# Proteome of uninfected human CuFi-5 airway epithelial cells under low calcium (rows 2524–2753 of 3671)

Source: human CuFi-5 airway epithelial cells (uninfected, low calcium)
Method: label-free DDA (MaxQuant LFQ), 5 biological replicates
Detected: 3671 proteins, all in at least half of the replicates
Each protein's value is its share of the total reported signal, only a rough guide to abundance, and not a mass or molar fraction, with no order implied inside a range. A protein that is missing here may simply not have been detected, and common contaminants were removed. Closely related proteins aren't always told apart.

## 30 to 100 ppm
Gene	Name
AARS2	Alanine--tRNA ligase, mitochondrial
ABCB7	Iron-sulfur clusters transporter ABCB7, mitochondrial
ACOT1	Acyl-coenzyme A thioesterase 1
ADAM17	Disintegrin and metalloproteinase domain-containing protein 17
AK1	Adenylate kinase isoenzyme 1
AKAP8L	A-kinase anchor protein 8-like
ALG6	Dolichyl pyrophosphate Man9GlcNAc2 alpha-1,3-glucosyltransferase
AMFR	E3 ubiquitin-protein ligase AMFR
ANKFY1	Rabankyrin-5
ANTXR2	Anthrax toxin receptor 2
AP1M1	AP-1 complex subunit mu-1
AP3M1	AP-3 complex subunit mu-1
ARHGEF1	Rho guanine nucleotide exchange factor 1
ARID1A	AT-rich interactive domain-containing protein 1A
ARMC1	Armadillo repeat-containing protein 1
ARMC10	Armadillo repeat-containing protein 10
ARMCX3	Armadillo repeat-containing X-linked protein 3
ASNS	Asparagine synthetase [glutamine-hydrolyzing]
ATXN10	Ataxin-10
AXL	Tyrosine-protein kinase receptor UFO
B3GAT3	Galactosylgalactosylxylosylprotein 3-beta-glucuronosyltransferase 3
BACC1	BPTF-associated chromatin complex component 1
BARGIN/SH3BP1	Bargin
BCKDHA	2-oxoisovalerate dehydrogenase subunit alpha, mitochondrial
BCKDHB	2-oxoisovalerate dehydrogenase subunit beta, mitochondrial
BLMH	Bleomycin hydrolase
BOLA2	BolA-like protein 2
BPNT1	3'(2'),5'-bisphosphate nucleotidase 1
BRD2	Bromodomain-containing protein 2
CARHSP1	Calcium-regulated heat-stable protein 1
CARM1	Histone-arginine methyltransferase CARM1
CCNK	Cyclin-K
CDC27	Cell division cycle protein 27 homolog
CDH11	Cadherin-11
CDK9	Cyclin-dependent kinase 9
CDYL	Chromodomain Y-like protein
CENPB	Major centromere autoantigen B
CENPF	Centromere protein F
CENPV	Centromere protein V
CHCHD6	MICOS complex subunit MIC25
CHMP5	Charged multivesicular body protein 5
CHORDC1	Cysteine and histidine-rich domain-containing protein 1
CMPK1	UMP-CMP kinase
COIL	Coilin
COX15	Heme A synthase COX15
DCPS	m7GpppX diphosphatase
DENR	Density-regulated protein
DGKA	Diacylglycerol kinase alpha
DHFR	Dihydrofolate reductase
DHX36	ATP-dependent DNA/RNA helicase DHX36
DLG1	Disks large homolog 1
DNAJB1	DnaJ homolog subfamily B member 1
DTX3L	E3 ubiquitin-protein ligase DTX3L
EHD2	EH domain-containing protein 2
EIF4A2	Eukaryotic initiation factor 4A-II
ENSA	Alpha-endosulfine
EPB41L1	Band 4.1-like protein 1
ERBIN	Erbin
ERCC3	General transcription and DNA repair factor IIH helicase/translocase subunit XPB
FAM210B	Protein FAM210B, mitochondrial
FAS	Tumor necrosis factor receptor superfamily member 6
FAT1	Protocadherin Fat 1
FERMT2	Fermitin family homolog 2
FNDC3A	Fibronectin type-III domain-containing protein 3A
FOSL2	Fos-related antigen 2
FRG1	Protein FRG1
FYTTD1	UAP56-interacting factor
GBE1	1,4-alpha-glucan-branching enzyme
GBF1	Golgi-specific brefeldin A-resistance guanine nucleotide exchange factor 1
GCLC	Glutamate--cysteine ligase catalytic subunit
GLE1	mRNA export factor GLE1
GLUL	Glutamine synthetase
GMPPA	Mannose-1-phosphate guanylyltransferase regulatory subunit alpha
GNAQ	Guanine nucleotide-binding protein G(q) subunit alpha
GNG5	Guanine nucleotide-binding protein G(I)/G(S)/G(O) subunit gamma-5
GOLM1	Golgi membrane protein 1
GPATCH4	G patch domain-containing protein 4
GPT2	Alanine aminotransferase 2
GSDME	Gasdermin-E
GTF2H1	General transcription factor IIH subunit 1
GTF2H4	General transcription factor IIH subunit 4
GTF3C2	General transcription factor 3C polypeptide 2
GTF3C4	General transcription factor 3C polypeptide 4
GTF3C5	General transcription factor 3C polypeptide 5
GUK1	Guanylate kinase
H7C417	CRAL-TRIO domain-containing protein
HNRNPLL	Heterogeneous nuclear ribonucleoprotein L-like
HSPA4L	Heat shock 70 kDa protein 4L
IBA57	Iron-sulfur cluster assembly factor IBA57, mitochondrial
IMP4	U3 small nucleolar ribonucleoprotein protein IMP4
IST1	IST1 homolog
JUN	Transcription factor Jun
KCT2	Keratinocyte-associated transmembrane protein 2
KDM2A	Lysine-specific demethylase 2A
KIAA1671	Uncharacterized protein KIAA1671
KIF2A	Kinesin-like protein KIF2A
KLC1	Kinesin light chain 1
LACTB2	Endoribonuclease LACTB2
LEO1	RNA polymerase-associated protein LEO1
LOXL2	Lysyl oxidase homolog 2
LPCAT3	Lysophospholipid acyltransferase 5
LYZ	Lysozyme C
MAD2L1	Mitotic spindle assembly checkpoint protein MAD2A
MAP7D1	MAP7 domain-containing protein 1
MAT2B	Methionine adenosyltransferase 2 subunit beta
MBD3	Methyl-CpG-binding domain protein 3
MBLAC2	Acyl-coenzyme A thioesterase MBLAC2
MBNL1/MBNL2	Muscleblind-like protein 1
MCAT	Malonyl-CoA-acyl carrier protein transacylase, mitochondrial
MCCC1	Methylcrotonoyl-CoA carboxylase subunit alpha, mitochondrial
METAP2	Methionine aminopeptidase 2
MIA2	Melanoma inhibitory activity protein 2
MICAL2	[F-actin]-monooxygenase MICAL2
MICU2	Calcium uptake protein 2, mitochondrial
MLF2	Myeloid leukemia factor 2
MMS19	MMS19 nucleotide excision repair protein homolog
MORF4L1	Mortality factor 4-like protein 1
MOV10	Helicase MOV-10
MRPL28	Large ribosomal subunit protein bL28m
MSH2	DNA mismatch repair protein Msh2
MTA1	Metastasis-associated protein MTA1
MYG1	MYG1 exonuclease
NAA10	N-alpha-acetyltransferase 10
NCOR2	Nuclear receptor corepressor 2
NDRG3	Protein NDRG3
NECTIN2	Nectin-2
NEPRO	Nucleolus and neural progenitor protein
NFXL1	NF-X1-type zinc finger protein NFXL1
NGDN	Neuroguidin
NKRF	NF-kappa-B-repressing factor
NLE1	Notchless protein homolog 1
NOC3L	Nucleolar complex protein 3 homolog
NOP53	Ribosome biogenesis protein NOP53
NSF	Vesicle-fusing ATPase
NT5C3A	Cytosolic 5'-nucleotidase 3A
NTM/OPCML	Neurotrimin
NUBPL	Iron-sulfur cluster transfer protein NUBPL
NUDCD1	NudC domain-containing protein 1
NUFIP2	FMR1-interacting protein NUFIP2
NUMB	Protein numb homolog
NXF1	Nuclear RNA export factor 1
OXSR1	Serine/threonine-protein kinase OSR1
PARP9	Protein mono-ADP-ribosyltransferase PARP9
PAWR	PRKC apoptosis WT1 regulator protein
PEA15	Astrocytic phosphoprotein PEA-15
PFDN1	Prefoldin subunit 1
PGM2	Phosphopentomutase
PHF6	PHD finger protein 6
PHIP	PH-interacting protein
PHPT1	14 kDa phosphohistidine phosphatase
PLEK2	Pleckstrin-2
PLK1	Serine/threonine-protein kinase PLK1
PNPLA6	lysophospholipase
POGLUT2	Protein O-glucosyltransferase 2
POLR2G	DNA-directed RNA polymerase II subunit RPB7
POLRMT	DNA-directed RNA polymerase, mitochondrial
POSTN	Periostin
PPL	Periplakin
PPP1R10	Serine/threonine-protein phosphatase 1 regulatory subunit 10
PPP1R13L	RelA-associated inhibitor
PPP1R14B	Protein phosphatase 1 regulatory subunit 14B
PRC1	Protein regulator of cytokinesis 1
PREB	Guanine nucleotide-exchange factor SEC12
PRP4K	Serine/threonine-protein kinase PRP4 homolog
PRSS23	Serine protease 23
PSMB8	Proteasome subunit beta type-8
PSMG1	Proteasome assembly chaperone 1
PTP4A1	Protein tyrosine phosphatase type IVA 1
PTPA	Serine/threonine-protein phosphatase 2A activator
PTPRK	Protein-tyrosine-phosphatase
QDPR	Dihydropteridine reductase
RAB27A	Ras-related protein Rab-27A
RAB31	Ras-related protein Rab-31
RAB4A	Ras-related protein Rab-4A
RBBP5	Retinoblastoma-binding protein 5
RBMS1/RBMS3	RNA-binding motif, single-stranded-interacting protein 1
RCOR1	REST corepressor 1
REXO4	RNA exonuclease 4
RNMT	mRNA cap guanine-N(7) methyltransferase
RO60	RNA-binding protein RO60
RPS6KA1	Ribosomal protein S6 kinase alpha-1
RSF1	Remodeling and spacing factor 1
RSU1	Ras suppressor protein 1
SCAF11	Protein SCAF11
SEPTIN6	Septin-6
SH3BGRL	Adapter SH3BGRL
SLC25A15	Mitochondrial ornithine transporter 1
SLC35F2	Solute carrier family 35 member F2
SLC44A1	Choline transporter-like protein 1
SMAP	Small acidic protein
SMCHD1	Structural maintenance of chromosomes flexible hinge domain-containing protein 1
SMTN	Smoothelin
SNX6	Sorting nexin-6
SP1	Transcription factor Sp1
SPEN	Msx2-interacting protein
SRXN1	Sulfiredoxin-1
STAM	Signal transducing adapter molecule 1
STBD1	Starch-binding domain-containing protein 1
STING1	Stimulator of interferon genes protein
STUB1	E3 ubiquitin-protein ligase CHIP
STX16	Syntaxin-16
SUPV3L1	ATP-dependent RNA helicase SUPV3L1, mitochondrial
SURF6	Surfeit locus protein 6
TAMM41	Phosphatidate cytidylyltransferase, mitochondrial
TIMM17A	Mitochondrial import inner membrane translocase subunit Tim17-A
TIMM17B	Mitochondrial import inner membrane translocase subunit Tim17-B
TMEM115	Transmembrane protein 115
TMEM209	Transmembrane protein 209
TOE1	Target of EGR1 protein 1
TOR1A	Torsin-1A
TPP2	Tripeptidyl-peptidase 2
TRMT1L	tRNA (guanine(27)-N(2))-dimethyltransferase
TUBG1/TUBG2	Tubulin gamma-1 chain
UBE2C	Ubiquitin-conjugating enzyme E2 C
UBLCP1	Ubiquitin-like domain-containing CTD phosphatase 1
UBQLN4	Ubiquilin-4
UNC45A	Protein unc-45 homolog A
UTP11	Probable U3 small nucleolar RNA-associated protein 11
UTRN	Utrophin
VAMP7	Vesicle-associated membrane protein 7
VPS45	Vacuolar protein sorting-associated protein 45
VTA1	Vacuolar protein sorting-associated protein VTA1 homolog
VWA8	von Willebrand factor A domain-containing protein 8
WAPL	Wings apart-like protein homolog
WDR5	WD repeat-containing protein 5
WFS1	Wolframin
YTHDC1	YTH domain-containing protein 1
YTHDF2	YTH domain-containing family protein 2
ZFP36L1	mRNA decay activator protein ZFP36L1
ZFP91	E3 ubiquitin-protein ligase ZFP91